Title: Mlkl, Mixed lineage kinase domain-like protein, Rattus norvegicus

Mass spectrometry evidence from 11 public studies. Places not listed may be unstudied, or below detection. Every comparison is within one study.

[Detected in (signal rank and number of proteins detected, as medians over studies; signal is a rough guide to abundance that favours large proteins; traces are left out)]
  NR8383 cells; rank 1600 of 6000 (1 study)
  cardiomyocytes; rank 1600 of 5500 (1 study)
  lung; rank 2300 of 7600 (2 studies)
  Sertoli cells; rank 1900 of 4400 (1 study)
  liver; rank 2500 of 5200 (2 studies, 1900 to 3000)
  submandibular gland; rank 2400 of 4700 (1 study)
  INS-1E cells; rank 6700 of 10000 (1 study)

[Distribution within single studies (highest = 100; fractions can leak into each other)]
  fractions of INS-1E cells: cytoplasm 100, whole 23

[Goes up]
  angiotumoroid (tumor cells plus microvascular fragments) vs microvascular fragment spheroid, in angiotumoroids of primary rat breast tumor cells co-cultured with adipose-derived microvascular fragments in low-attachment culture vs spheroids of rat adipose-derived microvascular fragments grown in low-attachment culture: 1.6x (n=4)
  Tbx18 transduction vs GFP transduction, in neonatal rat ventricular myocytes in culture: 2x (n=5)

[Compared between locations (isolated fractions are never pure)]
  cytoplasm vs total lysate, in Rattus norvegicus INS-1E cells: 3.2x higher (n=3)
  lung vs kidney, in Rattus norvegicus: 3.2x higher (n=4)